## Shc2 SHC-transforming protein 2, Rattus norvegicus [O70142]

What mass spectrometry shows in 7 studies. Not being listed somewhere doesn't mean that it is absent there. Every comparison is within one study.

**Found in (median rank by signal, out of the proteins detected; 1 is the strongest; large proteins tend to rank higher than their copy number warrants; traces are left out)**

- frontal cortex: rank 3100 of 5800 (2 studies, 1800 to 4400)
- spinal cord: rank 3100 of 6000 (2 studies, 2300 to 4000)
- INS-1E cells: rank 5000 of 10000 (1 study)
- hippocampus: rank 5600 of 8900 (2 studies, 5300 to 5900)

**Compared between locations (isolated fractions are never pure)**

- membrane fraction vs total lysate — Rattus norvegicus INS-1E cells — 2.5-fold lower (n=3)